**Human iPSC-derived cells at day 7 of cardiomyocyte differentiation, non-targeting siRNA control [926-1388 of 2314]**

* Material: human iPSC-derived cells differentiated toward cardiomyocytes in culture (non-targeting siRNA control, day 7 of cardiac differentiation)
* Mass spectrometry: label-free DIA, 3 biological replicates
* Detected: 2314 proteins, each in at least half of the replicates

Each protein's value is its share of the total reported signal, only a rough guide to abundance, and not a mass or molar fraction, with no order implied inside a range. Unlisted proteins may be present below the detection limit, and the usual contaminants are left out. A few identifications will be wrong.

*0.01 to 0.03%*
AASS (Alpha-aminoadipic semialdehyde synthase, mitochondrial); ABCE1 (ATP-binding cassette sub-family E member 1); ADAR (Double-stranded RNA-specific adenosine deaminase); ADD3 (Gamma-adducin); AFDN (Afadin); AGRN (Agrin); AHSA1 (Activator of 90 kDa heat shock protein ATPase homolog 1); AK3 (GTP:AMP phosphotransferase AK3, mitochondrial); AKAP12 (A-kinase anchor protein 12); ALDH4A1 (Delta-1-pyrroline-5-carboxylate dehydrogenase, mitochondrial); ALPL (Alkaline phosphatase, tissue-nonspecific isozyme); ANK3 (Ankyrin-3); ANXA1 (Annexin A1); ANXA11 (Annexin A11); ANXA4 (Annexin A4); AP2M1 (AP-2 complex subunit mu); AP3B1 (AP-3 complex subunit beta-1); AP3D1 (AP-3 complex subunit delta-1); APEH (Acylamino-acid-releasing enzyme); ARFIP1 (Arfaptin-1); ARID3B (AT-rich interactive domain-containing protein 3B); ARL2 (ADP-ribosylation factor-like protein 2); ARL8B (ADP-ribosylation factor-like protein 8B); ATP1B3 (Sodium/potassium-transporting ATPase subunit beta-3).
ATP2B1 (Plasma membrane calcium-transporting ATPase 1); ATP5PB (ATP synthase peripheral stalk subunit b, mitochondrial); ATP6V0D1 (V-type proton ATPase subunit d 1); ATP6V1B2 (V-type proton ATPase subunit B, brain isoform); ATP6V1H (V-type proton ATPase subunit H); ATXN2L (Ataxin-2-like protein); BACC1 (BPTF-associated chromatin complex component 1); BAZ1B (Tyrosine-protein kinase BAZ1B); BCL7C (B-cell CLL/lymphoma 7 protein family member C); BRD4 (Bromodomain-containing protein 4); BTF3 (Transcription factor BTF3); CAD (Multifunctional protein CAD); CAMK2D (Calcium/calmodulin-dependent protein kinase type II subunit delta); CAPN1 (Calpain-1 catalytic subunit); CARM1 (Histone-arginine methyltransferase CARM1); CASK (Peripheral plasma membrane protein CASK); CBR1 (Carbonyl reductase [NADPH] 1); CD99 (CD99 antigen); CDC5L (Cell division cycle 5-like protein); CHCHD2P9/CHCHD2 (Putative coiled-coil-helix-coiled-coil-helix domain-containing protein CHCHD2P9, mitochondrial); CKAP5 (Cytoskeleton-associated protein 5); CLINT1 (Clathrin interactor 1); CNP (2',3'-cyclic-nucleotide 3'-phosphodiesterase); COL2A1 (Collagen alpha-1(II) chain).
COPS4 (COP9 signalosome complex subunit 4); COPS5 (COP9 signalosome complex subunit 5); CORO1B (Coronin-1B); COX7A2 (Cytochrome c oxidase subunit 7A2, mitochondrial); CPNE3 (Copine-3); CPSF7 (Cleavage and polyadenylation specificity factor subunit 7); CRK (Adapter molecule crk); CSNK2A2 (Casein kinase II subunit alpha'); CSTF1 (Cleavage stimulation factor subunit 1); CSTF3 (Cleavage stimulation factor subunit 3); CTBP2 (C-terminal-binding protein 2); DCTN2 (Dynactin subunit 2); DDX18 (ATP-dependent RNA helicase DDX18); DDX23 (Probable ATP-dependent RNA helicase DDX23); DNAJA2 (DnaJ homolog subfamily A member 2); DNAJB1 (DnaJ homolog subfamily B member 1); DNAJB6 (DnaJ homolog subfamily B member 6); DNM2 (Dynamin-2); DNMT1 (DNA (cytosine-5)-methyltransferase 1); DRG2 (Developmentally-regulated GTP-binding protein 2); DSP (Desmoplakin); EBNA1BP2 (Probable rRNA-processing protein EBP2); EEF1E1 (Eukaryotic translation elongation factor 1 epsilon-1); EIF2A (Eukaryotic translation initiation factor 2A).
EIF4B (Eukaryotic translation initiation factor 4B); EIF5B (Eukaryotic translation initiation factor 5B); EMC1 (ER membrane protein complex subunit 1); EMD (Emerin); EPB41L2 (Band 4.1-like protein 2); EPHX1 (Epoxide hydrolase 1); ERG28 (Ergosterol biosynthetic protein 28 homolog); ESYT1 (Extended synaptotagmin-1); ETF1 (Eukaryotic peptide chain release factor subunit 1); EXOSC2 (Exosome complex component RRP4); F11R (Junctional adhesion molecule A); FAM98B (Protein FAM98B); FARSA (Phenylalanine--tRNA ligase alpha subunit); FIP1L1 (Pre-mRNA 3'-end-processing factor FIP1); FKBP8 (Peptidyl-prolyl cis-trans isomerase FKBP8); FLOT1 (Flotillin-1); GALM (Galactose mutarotase); GGH (Gamma-glutamyl hydrolase); GLG1 (Golgi apparatus protein 1); GLIPR2 (Golgi-associated plant pathogenesis-related protein 1); GLO1 (Lactoylglutathione lyase); GNAS (Guanine nucleotide-binding protein G(s) subunit alpha isoforms XLas); GPD2 (Glycerol-3-phosphate dehydrogenase, mitochondrial); GRB2 (Growth factor receptor-bound protein 2).
GSPT1 (Eukaryotic peptide chain release factor GTP-binding subunit ERF3A); GSR (Glutathione reductase, mitochondrial); GTPBP1 (GTP-binding protein 1); GTPBP4 (GTP-binding protein 4); HARS1 (Histidine--tRNA ligase, cytoplasmic); HCFC1 (Host cell factor 1); HK1 (Hexokinase-1); HK2 (Hexokinase-2); HLA-C (HLA class I histocompatibility antigen, C alpha chain); HMGN1 (Non-histone chromosomal protein HMG-14); HSDL1 (Inactive hydroxysteroid dehydrogenase-like protein 1); HTRA1 (Serine protease HTRA1); HUWE1 (E3 ubiquitin-protein ligase HUWE1); IDI1 (Isopentenyl-diphosphate Delta-isomerase 1); IMPA1 (Inositol monophosphatase 1); IST1 (IST1 homolog); ITGA5 (Integrin alpha-5); IWS1 (Protein IWS1 homolog); JUP (Junction plakoglobin); KIF2A (Kinesin-like protein KIF2A); KIF5B (Kinesin-1 heavy chain); KPNA6 (Importin subunit alpha-7); KYAT3 (Kynurenine--oxoglutarate transaminase 3); LAMTOR1 (Ragulator complex protein LAMTOR1).
LAP3 (Cytosol aminopeptidase); LIN28B (Protein lin-28 homolog B); LIN7C (Protein lin-7 homolog C); LPP (Lipoma-preferred partner); LRRC40 (Leucine-rich repeat-containing protein 40); LTA4H (Leukotriene A-4 hydrolase); LUC7L2 (Putative RNA-binding protein Luc7-like 2); MAGED2 (Melanoma-associated antigen D2); MAPK1 (Mitogen-activated protein kinase 1); MESD (LRP chaperone MESD); MORF4L2/MORF4L1 (Mortality factor 4-like protein 2); MOV10 (Helicase MOV-10); MTREX (Exosome RNA helicase MTR4); MYG1 (MYG1 exonuclease); MYO1B (Unconventional myosin-Ib); NAA15 (N-alpha-acetyltransferase 15, NatA auxiliary subunit); NAA50 (N-alpha-acetyltransferase 50); NACC1 (Nucleus accumbens-associated protein 1); NAPA (Alpha-soluble NSF attachment protein); NCAM1 (Neural cell adhesion molecule 1); NCSTN (Nicastrin); NDUFB11 (NADH dehydrogenase [ubiquinone] 1 beta subcomplex subunit 11, mitochondrial); NDUFS3 (NADH dehydrogenase [ubiquinone] iron-sulfur protein 3, mitochondrial); NHP2 (H/ACA ribonucleoprotein complex subunit 2).
NLN (Neurolysin, mitochondrial); NMT1 (Glycylpeptide N-tetradecanoyltransferase 1); NOC2L (Nucleolar complex protein 2 homolog); NOP2 (28S rRNA (cytosine(4447)-C(5))-methyltransferase); NRP2 (Neuropilin-2); NSF (Vesicle-fusing ATPase); NTPCR (Cancer-related nucleoside-triphosphatase); NUCB1 (Nucleobindin-1); NUDT4B/NUDT4 (Diphosphoinositol polyphosphate phosphohydrolase NUDT4B); NUMA1 (Nuclear mitotic apparatus protein 1); NUP133 (Nuclear pore complex protein Nup133); NUP205 (Nuclear pore complex protein Nup205); P3H1 (Prolyl 3-hydroxylase 1); PACSIN2 (Protein kinase C and casein kinase substrate in neurons protein 2); PAK2 (Serine/threonine-protein kinase PAK 2); PALLD (Palladin); PCNP (PEST proteolytic signal-containing nuclear protein); PDCD5 (Programmed cell death protein 5); PDCD6IP (Programmed cell death 6-interacting protein); PDLIM5 (PDZ and LIM domain protein 5); PELP1 (Proline-, glutamic acid- and leucine-rich protein 1); PFDN6 (Prefoldin subunit 6); PFKL (ATP-dependent 6-phosphofructokinase, liver type); PFKM (ATP-dependent 6-phosphofructokinase, muscle type).
PGM2 (Phosphopentomutase); PGM3 (Phosphoacetylglucosamine mutase); PITPNB (Phosphatidylinositol transfer protein beta isoform); PKP2 (Plakophilin-2); PNN (Pinin); PNP (Purine nucleoside phosphorylase); POLDIP3 (Polymerase delta-interacting protein 3); POLR2E (DNA-directed RNA polymerases I, II, and III subunit RPABC1); POR (NADPH--cytochrome P450 reductase); PPA2 (Inorganic pyrophosphatase 2, mitochondrial); PPP1CC (Serine/threonine-protein phosphatase PP1-gamma catalytic subunit); PPP1R12A (Protein phosphatase 1 regulatory subunit 12A); PPP1R7 (Protein phosphatase 1 regulatory subunit 7); PPP2CB (Serine/threonine-protein phosphatase 2A catalytic subunit beta isoform); PPP3CA (Protein phosphatase 3 catalytic subunit alpha); PPP4C (Serine/threonine-protein phosphatase 4 catalytic subunit); PRPF31 (U4/U6 small nuclear ribonucleoprotein Prp31); PRPF40A (Pre-mRNA-processing factor 40 homolog A); PRPF6 (Pre-mRNA-processing factor 6); PRRC2C (Protein PRRC2C); PRTG (Protogenin); PSMB3 (Proteasome subunit beta type-3); PSMC4 (26S proteasome regulatory subunit 6B); PSMD6 (26S proteasome non-ATPase regulatory subunit 6).
PSMD7 (26S proteasome non-ATPase regulatory subunit 7); PSMD9 (26S proteasome non-ATPase regulatory subunit 9); QDPR (Dihydropteridine reductase); RAB13 (Ras-related protein Rab-13); RAB14 (Ras-related protein Rab-14); RAB18 (Ras-related protein Rab-18); RABL6 (Rab-like protein 6); RAD21 (Double-strand-break repair protein rad21 homolog); RANBP2 (E3 SUMO-protein ligase RanBP2); RANBP3 (Ran-binding protein 3); RCC1 (Regulator of chromosome condensation); RDH11 (Retinol dehydrogenase 11); RECQL (ATP-dependent DNA helicase Q1); RFC4 (Replication factor C subunit 4); RIDA (2-iminobutanoate/2-iminopropanoate deaminase); RPAP3 (RNA polymerase II-associated protein 3); RTF1 (RNA polymerase-associated protein RTF1 homolog); RTRAF (RNA transcription, translation and transport factor protein); SAFB2/SAFB (Scaffold attachment factor B2); SART3 (Spliceosome associated factor 3, U4/U6 recycling protein); SDHA (Succinate dehydrogenase [ubiquinone] flavoprotein subunit, mitochondrial); SEC22B (Vesicle-trafficking protein SEC22b); SEC23A (Protein transport protein Sec23A); SEPHS1 (Selenide, water dikinase 1).
SF3A1 (Splicing factor 3A subunit 1); SF3B6 (Splicing factor 3B subunit 6); SH3BGRL (Adapter SH3BGRL); SKIC8 (Superkiller complex protein 8); SLC25A11 (Mitochondrial 2-oxoglutarate/malate carrier protein); SLC25A4 (ADP/ATP translocase 1); SMAD2 (Mothers against decapentaplegic homolog 2); SMARCA4 (SWI/SNF-related matrix-associated actin-dependent regulator of chromatin subfamily A member 4); SMARCC2/SMARCC1 (SWI/SNF complex subunit SMARCC2); SMARCE1 (SWI/SNF-related matrix-associated actin-dependent regulator of chromatin subfamily E member 1); SMC1A (Structural maintenance of chromosomes protein 1A); SMC2 (Structural maintenance of chromosomes protein 2); SMC4 (Structural maintenance of chromosomes protein 4); SMU1 (WD40 repeat-containing protein SMU1); SNRPA (U1 small nuclear ribonucleoprotein A); SPCS3 (Signal peptidase complex subunit 3); SRM (Spermidine synthase); SRP68 (Signal recognition particle subunit SRP68); SRRT (Serrate RNA effector molecule homolog); STAU1 (Double-stranded RNA-binding protein Staufen homolog 1); STX7 (Syntaxin-7); SUCLA2 (Succinate--CoA ligase [ADP-forming] subunit beta, mitochondrial); TCOF1 (Treacle protein); THOP1 (Thimet oligopeptidase).
TMED7 (Transmembrane emp24 domain-containing protein 7); TMEM165 (Putative divalent cation/proton antiporter TMEM165); TMOD3 (Tropomodulin-3); TNNC1 (Troponin C, slow skeletal and cardiac muscles); TOMM70 (Mitochondrial import receptor subunit TOM70); TP53BP1 (TP53-binding protein 1); TPP2 (Tripeptidyl-peptidase 2); TPT1 (Translationally-controlled tumor protein); TRA2B (Transformer-2 protein homolog beta); TRIM71 (E3 ubiquitin-protein ligase TRIM71); TSR1 (Pre-rRNA-processing protein TSR1 homolog); TTLL12 (Tubulin--tyrosine ligase-like protein 12); UBA3 (NEDD8-activating enzyme E1 catalytic subunit); UBE2E3 (Ubiquitin-conjugating enzyme E2 E3); UBE2V2 (Ubiquitin-conjugating enzyme E2 variant 2); UQCRC2 (Cytochrome b-c1 complex subunit 2, mitochondrial); USO1 (General vesicular transport factor p115); USP11 (Ubiquitin carboxyl-terminal hydrolase 11); USP9X (Ubiquitin carboxyl-terminal hydrolase 9X); VASP (Vasodilator-stimulated phosphoprotein); VAT1L (Synaptic vesicle membrane protein VAT-1 homolog-like); WDR18 (WD repeat-containing protein 18); XPNPEP1 (Xaa-Pro aminopeptidase 1); XPO5 (Exportin-5).
YBX3 (Y-box-binding protein 3); ZC3H15 (Zinc finger CCCH domain-containing protein 15).

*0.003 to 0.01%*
ACACA (Acetyl-CoA carboxylase 1); ACADVL (Very long-chain specific acyl-CoA dehydrogenase, mitochondrial); ACAT1 (Acetyl-CoA acetyltransferase, mitochondrial); ADSL (Adenylosuccinate lyase); AGL (Glycogen debranching enzyme); AGPS (Alkyldihydroxyacetonephosphate synthase, peroxisomal); ALDH3A2 (Aldehyde dehydrogenase family 3 member A2); ARF6 (ADP-ribosylation factor 6); ARHGEF2 (Rho guanine nucleotide exchange factor 2); ARID1A (AT-rich interactive domain-containing protein 1A); ARPC5L (Actin-related protein 2/3 complex subunit 5-like protein); ASMTL (Probable bifunctional dTTP/UTP pyrophosphatase/methyltransferase protein); ASS1 (Argininosuccinate synthase); ATP6V1E1 (V-type proton ATPase subunit E 1); BDH2 (Dehydrogenase/reductase SDR family member 6); BLMH (Bleomycin hydrolase); BRD3 (Bromodomain-containing protein 3); CA2 (Carbonic anhydrase 2); CADM1 (Cell adhesion molecule 1); CARS1 (Cysteine--tRNA ligase, cytoplasmic); CCDC124 (Coiled-coil domain-containing protein 124); CCDC6 (Coiled-coil domain-containing protein 6); CCS (Copper chaperone for superoxide dismutase); CDC123 (Translation initiation factor eIF2 assembly protein); CDK6 (Cyclin-dependent kinase 6); CDV3 (Protein CDV3 homolog); CHMP5 (Charged multivesicular body protein 5); CKMT1A (Creatine kinase U-type, mitochondrial); CNOT1 (CCR4-NOT transcription complex subunit 1); CNOT10 (CCR4-NOT transcription complex subunit 10).
COPG2 (Coatomer subunit gamma-2); COPS2 (COP9 signalosome complex subunit 2); COPS3 (COP9 signalosome complex subunit 3); CPNE1 (Copine-1); CPSF2 (Cleavage and polyadenylation specificity factor subunit 2); CRMP1 (Dihydropyrimidinase-related protein 1); CSK (Tyrosine-protein kinase CSK); CYB5A (Cytochrome b5); DBNL (Drebrin-like protein); DCTN1 (Dynactin subunit 1); DDRGK1 (DDRGK domain-containing protein 1); DIS3 (Exosome complex exonuclease RRP44); DNAJC9 (DnaJ homolog subfamily C member 9); DPF2 (Zinc finger protein ubi-d4); DPP3 (Dipeptidyl peptidase 3); DPYSL5 (Dihydropyrimidinase-related protein 5); DSG2 (Desmoglein-2); DUSP3 (Dual specificity protein phosphatase 3); EFNB1 (Ephrin-B1); EHD1 (EH domain-containing protein 1); EIF2B1 (Translation initiation factor eIF2B subunit alpha); EIF2S3 (Eukaryotic translation initiation factor 2 subunit 3); ELMOD2 (ELMO domain-containing protein 2); EXOSC10 (Exosome complex component 10); FABP3 (Fatty acid-binding protein, heart); FABP5 (Fatty acid-binding protein 5); FAM50A (Protein FAM50A); FBLN1 (Fibulin-1); GATAD2A (Transcriptional repressor p66-alpha); GCDH (Glutaryl-CoA dehydrogenase, mitochondrial).
GCN1 (Stalled ribosome sensor GCN1); GFM1 (Elongation factor G, mitochondrial); GFUS (GDP-L-fucose synthase); GGCT (Gamma-glutamylcyclotransferase); GLB1 (Beta-galactosidase); GPHN (Gephyrin); GRHPR (Glyoxylate reductase/hydroxypyruvate reductase); GSTK1 (Glutathione S-transferase kappa 1); GYS1 (Glycogen [starch] synthase, muscle); HEATR1 (HEAT repeat-containing protein 1); HEBP1 (Heme-binding protein 1); HEBP2 (Heme-binding protein 2); HIBADH (3-hydroxyisobutyrate dehydrogenase, mitochondrial); HMGA2 (High mobility group protein HMGI-C); HP1BP3 (Heterochromatin protein 1-binding protein 3); HPRT1 (Hypoxanthine-guanine phosphoribosyltransferase); HTATSF1 (17S U2 SnRNP complex component HTATSF1); IDE (Insulin-degrading enzyme); IGF2R (Cation-independent mannose-6-phosphate receptor); IPO4 (Importin-4); IRGQ (Immunity-related GTPase family Q protein); KDM1A (Lysine-specific histone demethylase 1A); KLC1 (Kinesin light chain 1); KTN1 (Kinectin); LAS1L (Ribosomal biogenesis protein LAS1L); LDB3 (LIM domain-binding protein 3); LETM1 (Mitochondrial proton/calcium exchanger protein); LIG1 (DNA ligase 1); LSM14A (Protein LSM14 homolog A); LSS (Lanosterol synthase).
LUC7L3 (Luc7-like protein 3); MAP1S (Microtubule-associated protein 1S); MAP2K6 (Dual specificity mitogen-activated protein kinase kinase 6); MAT2B (Methionine adenosyltransferase 2 subunit beta); ME2 (NAD-dependent malic enzyme, mitochondrial); MKI67 (Proliferation marker protein Ki-67); MPST (3-mercaptopyruvate sulfurtransferase); MRPL22 (Large ribosomal subunit protein uL22m); MTAP (S-methyl-5'-thioadenosine phosphorylase); MVD (Diphosphomevalonate decarboxylase); MYBPC3 (Myosin-binding protein C, cardiac-type); MYCBP (c-Myc-binding protein); NAA10 (N-alpha-acetyltransferase 10); NAE1 (NEDD8-activating enzyme E1 regulatory subunit); NANS (N-acetylneuraminate-9-phosphate synthase); NCLN (BOS complex subunit NCLN); NDUFS1 (NADH-ubiquinone oxidoreductase 75 kDa subunit, mitochondrial); NDUFS8 (NADH dehydrogenase [ubiquinone] iron-sulfur protein 8, mitochondrial); NEK9 (Serine/threonine-protein kinase Nek9); NRDC (Nardilysin); NUP160 (Nuclear pore complex protein Nup160); NUP210 (Nuclear pore membrane glycoprotein 210); NUP50 (Nuclear pore complex protein Nup50); NUP62 (Nuclear pore glycoprotein p62); NUP85 (Nuclear pore complex protein Nup85); OCIAD1 (OCIA domain-containing protein 1); OGDH (2-oxoglutarate dehydrogenase complex component E1); OGT (UDP-N-acetylglucosamine--peptide N-acetylglucosaminyltransferase 110 kDa subunit); OXSR1 (Serine/threonine-protein kinase OSR1); PABPN1 (Polyadenylate-binding protein 2).
PALS2 (Protein PALS2); PAWR (PRKC apoptosis WT1 regulator protein); PCYOX1 (Prenylcysteine oxidase 1); PCYT1A (Choline-phosphate cytidylyltransferase A); PDCD10 (Programmed cell death protein 10); PDCD11 (Protein RRP5 homolog); PDK1 ([Pyruvate dehydrogenase (acetyl-transferring)] kinase isozyme 1, mitochondrial); PDS5B (Sister chromatid cohesion protein PDS5 homolog B); PGAM5 (Serine/threonine-protein phosphatase PGAM5, mitochondrial); PLCG1 (1-phosphatidylinositol 4,5-bisphosphate phosphodiesterase gamma-1); PLOD3 (Multifunctional procollagen lysine hydroxylase and glycosyltransferase LH3); PMM2 (Phosphomannomutase 2); PMPCB (Mitochondrial-processing peptidase subunit beta); POLR2B (DNA-directed RNA polymerase II subunit RPB2); PPIL4 (Peptidyl-prolyl cis-trans isomerase-like 4); PPP2R5D (Serine/threonine-protein phosphatase 2A 56 kDa regulatory subunit delta isoform); PRPF3 (U4/U6 small nuclear ribonucleoprotein Prp3); PRPSAP2 (Phosphoribosyl pyrophosphate synthase-associated protein 2); PSMD8 (26S proteasome non-ATPase regulatory subunit 8); PSMF1 (Proteasome inhibitor PI31 subunit); PSPH (Phosphoserine phosphatase); PTBP2 (Polypyrimidine tract-binding protein 2); PXDN (Peroxidasin homolog); RAD50 (DNA repair protein RAD50); RBM10 (RNA-binding protein 10); RBM17 (Splicing factor 45); RBM22 (Pre-mRNA-splicing factor RBM22); RBPMS (RNA-binding protein with multiple splicing); RHEB (GTP-binding protein Rheb); RPA3 (Replication protein A 14 kDa subunit).
RPRD1B (Regulation of nuclear pre-mRNA domain-containing protein 1B); RRP12 (RRP12-like protein); SAP30BP (SAP30-binding protein); SDAD1 (Protein SDA1 homolog); SEC13 (Protein SEC13 homolog); SEC23IP (SEC23-interacting protein); SEC24C (Protein transport protein Sec24C); SELENOH (Selenoprotein H); SERPINB6 (Serpin B6); SF3A3 (Splicing factor 3A subunit 3); SGTA (Small glutamine-rich tetratricopeptide repeat-containing protein alpha); SH3PXD2B (SH3 and PX domain-containing protein 2B); SLC1A5 (Neutral amino acid transporter B(0)); SLC25A5/SLC25A4/SLC25A6 (ADP/ATP translocase 2); SNRPB2 (U2 small nuclear ribonucleoprotein B''); SNW1 (SNW domain-containing protein 1); SON (Protein SON); SPAG7 (Sperm-associated antigen 7); SRI (Sorcin); SRP72 (Signal recognition particle subunit SRP72); SRRM1 (Serine/arginine repetitive matrix protein 1); SUGP2 (SURP and G-patch domain-containing protein 2); SUPT5H (Transcription elongation factor SPT5); TBCD (Tubulin-specific chaperone D); TBL1XR1 (F-box-like/WD repeat-containing protein TBL1XR1); TCERG1 (Transcription elongation regulator 1); TMEM97 (Sigma intracellular receptor 2); TOMM22 (Mitochondrial import receptor subunit TOM22 homolog); TRIP10 (Cdc42-interacting protein 4); TRMT112 (Multifunctional methyltransferase subunit TRM112-like protein).
TTN (Titin); TWF2 (Twinfilin-2); UBE2C (Ubiquitin-conjugating enzyme E2 C); UBFD1 (Ubiquitin domain-containing protein UBFD1); UBR4 (E3 ubiquitin-protein ligase UBR4); UBXN7 (UBX domain-containing protein 7); UCHL3 (Ubiquitin carboxyl-terminal hydrolase isozyme L3); UTRN (Utrophin); VAPA (Vesicle-associated membrane protein-associated protein A); VAPB (Vesicle-associated membrane protein-associated protein B/C); VBP1 (Prefoldin subunit 3); VRK1 (Serine/threonine-protein kinase VRK1); WARS1 (Tryptophan--tRNA ligase, cytoplasmic); WDR48 (WD repeat-containing protein 48); XPO7 (Exportin-7); XRN2 (5'-3' exoribonuclease 2); ZNF638 (Zinc finger protein 638).